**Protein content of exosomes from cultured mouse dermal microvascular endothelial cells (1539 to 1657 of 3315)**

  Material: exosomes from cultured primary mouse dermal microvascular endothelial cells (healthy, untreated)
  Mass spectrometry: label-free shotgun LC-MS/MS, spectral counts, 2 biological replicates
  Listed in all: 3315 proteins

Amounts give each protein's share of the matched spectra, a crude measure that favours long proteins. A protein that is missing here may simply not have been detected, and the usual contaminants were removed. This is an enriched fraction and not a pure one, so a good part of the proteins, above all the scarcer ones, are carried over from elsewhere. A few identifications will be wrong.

Src substrate cortactin (Cttn): 140 ppm, annotated in: cytoplasm and cytoskeleton; Serine/threonine-protein kinase mTOR (Mtor): 140 ppm, annotated in: lysosome and endoplasmic reticulum; ATP-binding cassette sub-family G member 1 (Abcg1): 140 ppm, annotated in: endoplasmic reticulum and Golgi; Cingulin (Cgn): 140 ppm, annotated in: cell junction and tight junction; Teneurin-2 (Tenm2): 140 ppm, annotated in: cell membrane and presynaptic cell membrane; Nuclear receptor subfamily 1 group I member 3 (Nr1i3): 140 ppm, annotated in: nucleus and cytoplasm; Proteasome subunit beta type-5 (Psmb5): 140 ppm, annotated in: cytoplasm and nucleus; Synaptophysin-like protein 1 (Sypl1): 140 ppm, annotated in: cytoplasmic vesicle membrane and melanosome; Potassium/sodium hyperpolarization-activated cyclic nucleotide-gated channel 4 (Hcn4): 140 ppm, annotated in: cell membrane.
V-set and immunoglobulin domain-containing protein 10 (Vsig10): 140 ppm, annotated in: membrane; Histone-lysine N-methyltransferase EHMT1 (Ehmt1): 140 ppm, annotated in: nucleus and chromosome; Treacle protein (Tcof1): 140 ppm, annotated in: nucleus and nucleolus; Tumor necrosis factor receptor superfamily member 5 (Cd40): 140 ppm, annotated in: cell membrane and secreted; Cilia- and flagella-associated protein 44 (Cfap44): 140 ppm, annotated in: cell projection and cilium; Amyloid-beta A4 precursor protein-binding family A member 3 (Apba3): 140 ppm, annotated in: cytoplasm and perinuclear region; AT-rich interactive domain-containing protein 4A (Arid4a): 140 ppm, annotated in: nucleus; Proto-oncogene vav (Vav1): 140 ppm; Peptidyl-prolyl cis-trans isomerase C (Ppic): 140 ppm, annotated in: cytoplasm.
DNA polymerase delta catalytic subunit (Pold1): 140 ppm, annotated in: nucleus; Testis-expressed protein 15 (Tex15): 140 ppm, annotated in: cytoplasm and nucleus; Guanine nucleotide-binding protein subunit beta-4 (Gnb4): 140 ppm; CD82 antigen (Cd82): 140 ppm, annotated in: cell membrane and cytoplasmic vesicle; Transcriptional repressor CTCFL (Ctcfl): 140 ppm, annotated in: cytoplasm and nucleus; Tumor necrosis factor receptor superfamily member 1A (Tnfrsf1a): 140 ppm, annotated in: cell membrane and Golgi; Growth/differentiation factor 11 (Gdf11): 140 ppm, annotated in: secreted; Collagen alpha-4(VI) chain (Col6a4): 140 ppm, annotated in: secreted and extracellular space; Claudin-5 (Cldn5): 140 ppm, annotated in: cell junction and tight junction.
DnaJ homolog subfamily B member 6 (Dnajb6): 140 ppm, annotated in: cytoplasm and perinuclear region; Centrosomal protein of 135 kDa (Cep135): 140 ppm, annotated in: cytoplasm and cytoskeleton; Collagen alpha-5(VI) chain (Col6a5): 140 ppm, annotated in: secreted and extracellular space; Transcriptional repressor NF-X1 (Nfx1): 140 ppm, annotated in: nucleus; Large ribosomal subunit protein eL33 (Rpl35a): 140 ppm, annotated in: cytoplasm; Serine/threonine-protein phosphatase 2A 65 kDa regulatory subunit A beta isoform (Ppp2r1b): 140 ppm; PHD finger protein 1 (Phf1): 140 ppm, annotated in: nucleus and cytoplasm; DmX-like protein 1 (Dmxl1): 140 ppm; Placenta-specific gene 8 protein (Plac8): 140 ppm.
Hsp70-binding protein 1 (Hspbp1): 140 ppm; Placenta-expressed transcript 1 protein (Plet1): 140 ppm, annotated in: apical cell membrane; Forkhead box protein N4 (Foxn4): 140 ppm, annotated in: nucleus; Dedicator of cytokinesis protein 2 (Dock2): 140 ppm, annotated in: endomembrane system and cytoplasm; Serine/threonine-protein kinase Nek2 (Nek2): 140 ppm, annotated in: nucleus and nucleolus; Microtubule-associated protein 2 (Map2): 140 ppm, annotated in: cytoplasm and cytoskeleton; Histone lysine demethylase PHF8 (Phf8): 140 ppm, annotated in: nucleus and nucleolus; Zinc finger MYM-type protein 4 (Zmym4): 140 ppm; Lysine-specific demethylase 2B (Kdm2b): 140 ppm, annotated in: nucleus and nucleolus.
Lymphocyte-specific helicase (Hells): 140 ppm, annotated in: nucleus; Small ribosomal subunit protein eS27-like (Rps27l): 140 ppm; Guanine nucleotide-binding protein G(I)/G(S)/G(O) subunit gamma-5 (Gng5): 140 ppm, annotated in: cell membrane; Serine/threonine-protein phosphatase 2A 56 kDa regulatory subunit gamma isoform (Ppp2r5c): 140 ppm, annotated in: nucleus and chromosome; Sodium channel protein type 11 subunit alpha (Scn11a): 140 ppm, annotated in: cell membrane; Phosphatidylinositol 3,4,5-trisphosphate-dependent Rac exchanger 2 protein (Prex2): 140 ppm; Usherin (Ush2A): 140 ppm, annotated in: cell projection and stereocilium membrane; Rootletin (Crocc): 140 ppm, annotated in: cytoplasm and cytoskeleton; Vacuolar protein-sorting-associated protein 25 (Vps25): 140 ppm, annotated in: cytoplasm and endosome membrane.
Solute carrier family 2, facilitated glucose transporter member 9 (Slc2a9): 140 ppm, annotated in: basolateral cell membrane and apical cell membrane; E3 ubiquitin-protein ligase RNF130 (Rnf130): 140 ppm, annotated in: membrane and cytoplasm; Teneurin-3 (Tenm3): 140 ppm, annotated in: cell membrane and cell projection; Transient receptor potential cation channel subfamily M member 6 (Trpm6): 140 ppm, annotated in: cell membrane and apical cell membrane; Leucine-rich repeat and IQ domain-containing protein 3 (Lrriq3): 140 ppm; Pre-mRNA-splicing factor SLU7 (Slu7): 140 ppm, annotated in: nucleus and cytoplasm; Disks large-associated protein 1 (Dlgap1): 140 ppm, annotated in: cell membrane and postsynaptic density; Sterile alpha motif domain-containing protein 9-like (Samd9l): 140 ppm, annotated in: early endosome and mitochondrion; Peptidase inhibitor 15 (Pi15): 140 ppm, annotated in: secreted.
Uveal autoantigen with coiled-coil domains and ankyrin repeats (Uaca): 140 ppm, annotated in: nucleus and cytoplasm; Exportin-7 (Xpo7): 140 ppm, annotated in: cytoplasm and nucleus; LINE-1 type transposase domain-containing protein 1 (L1td1): 140 ppm; Glutaredoxin-1 (Glrx): 140 ppm, annotated in: cytoplasm; Ubiquitin carboxyl-terminal hydrolase 39 (Usp39): 140 ppm, annotated in: nucleus; Symplekin (Sympk): 140 ppm, annotated in: cytoplasm and cytoskeleton; Zinc finger protein neuro-d4 (Dpf1): 140 ppm, annotated in: cytoplasm and nucleus; Protein Shroom3 (Shroom3): 140 ppm, annotated in: cell junction and adherens junction; Tubulin--tyrosine ligase-like protein 12 (Ttll12): 140 ppm, annotated in: cytoplasm and midbody.
Regulating synaptic membrane exocytosis protein 1 (Rims1): 140 ppm, annotated in: cell membrane and synapse; Pumilio homolog 1 (Pum1): 140 ppm, annotated in: cytoplasm and p-body; Cap-specific mRNA (nucleoside-2'-O-)-methyltransferase 1 (Cmtr1): 140 ppm, annotated in: nucleus; Bleomycin hydrolase (Blmh): 140 ppm, annotated in: cytoplasm and cytoplasmic granule; MAP kinase-activating death domain protein (Madd): 140 ppm, annotated in: cell membrane and cytoplasm; Cerebral cavernous malformations protein 2 homolog (Ccm2): 140 ppm, annotated in: cytoplasm; Ubiquitin carboxyl-terminal hydrolase CYLD (Cyld): 140 ppm, annotated in: cytoplasm and perinuclear region; Protein RUFY3 (Rufy3): 140 ppm, annotated in: cytoplasm and endomembrane system; Zinc finger MYM-type protein 3 (Zmym3): 140 ppm, annotated in: nucleus.
Mitochondrial fission 1 protein (Fis1): 140 ppm, annotated in: mitochondrion and peroxisome; Zinc finger protein 62 (Zfp62): 140 ppm, annotated in: nucleus; Adenosine 5'-monophosphoramidase HINT1 (Hint1): 140 ppm, annotated in: cytoplasm and nucleus; TP53-binding protein 1 (Tp53bp1): 140 ppm, annotated in: nucleus and chromosome; Delta-1-pyrroline-5-carboxylate synthase (Aldh18a1): 140 ppm, annotated in: mitochondrion; Limbin (Evc2): 140 ppm, annotated in: cell membrane and cytoplasm; Caspase-3 (Casp3): 140 ppm, annotated in: cytoplasm; TATA box-binding protein-associated factor RNA polymerase I subunit C (Taf1c): 140 ppm, annotated in: nucleus and nucleolus; Glia maturation factor beta (Gmfb): 140 ppm.
Transmembrane protein 88 (Tmem88): 140 ppm, annotated in: cell membrane; Trafficking protein particle complex subunit 6B (Trappc6b): 140 ppm, annotated in: Golgi and endoplasmic reticulum; F-box/WD repeat-containing protein 10 (Fbxw10): 140 ppm; Oxidation resistance protein 1 (Oxr1): 140 ppm, annotated in: mitochondrion and nucleus; Glycogen [starch] synthase, muscle (Gys1): 140 ppm; A disintegrin and metalloproteinase with thrombospondin motifs 2 (Adamts2): 140 ppm, annotated in: secreted and extracellular space; Myotubularin-related protein 5 (Sbf1): 140 ppm, annotated in: cytoplasm and perinuclear region; Protein Daple (Ccdc88c): 140 ppm, annotated in: cytoplasm and cell junction; Ankyrin-1 (Ank1): 140 ppm, annotated in: cytoplasm and cytoskeleton.
Zinc finger CCCH-type antiviral protein 1 (Zc3hav1): 140 ppm, annotated in: cytoplasm and nucleus; Septin-10 (Septin10): 140 ppm, annotated in: cytoplasm and cytoskeleton; Leucine-rich repeat protein SHOC-2 (Shoc2): 140 ppm, annotated in: cytoplasm and nucleus; COP9 signalosome complex subunit 3 (Cops3): 140 ppm, annotated in: cytoplasm and nucleus; Polypyrimidine tract-binding protein 1 (Ptbp1): 140 ppm, annotated in: nucleus; Eukaryotic translation initiation factor 3 subunit K (Eif3k): 140 ppm, annotated in: nucleus and cytoplasm; Heterogeneous nuclear ribonucleoprotein A/B (Hnrnpab): 140 ppm, annotated in: nucleus and cytoplasm; Vacuolar protein sorting-associated protein 53 homolog (Vps53): 140 ppm, annotated in: Golgi and endosome membrane; Transaldolase (Taldo1): 140 ppm, annotated in: nucleus and cytoplasm.
Protein DOP1A (Dop1a): 140 ppm, annotated in: Golgi; Histone lysine acetyltransferase CREBBP (Crebbp): 140 ppm, annotated in: cytoplasm and nucleus; Probable ATP-dependent RNA helicase DDX46 (Ddx46): 140 ppm, annotated in: nucleus and cajal body; Cullin-associated NEDD8-dissociated protein 2 (Cand2): 140 ppm, annotated in: nucleus; Protein furry homolog (Fry): 140 ppm, annotated in: cytoplasm and cytoskeleton; Zinc finger protein 608 (Znf608): 140 ppm; Casein kinase I isoform alpha (Csnk1a1): 140 ppm, annotated in: cytoplasm and cytoskeleton; Latent-transforming growth factor beta-binding protein 2 (Ltbp2): 140 ppm, annotated in: secreted and extracellular space; Long-chain-fatty-acid--CoA ligase ACSBG2 (Acsbg2): 140 ppm, annotated in: cytoplasm and membrane.
RecQ-like DNA helicase BLM (Blm): 140 ppm, annotated in: nucleus; Mitogen-activated protein kinase kinase kinase kinase 3 (Map4k3): 140 ppm.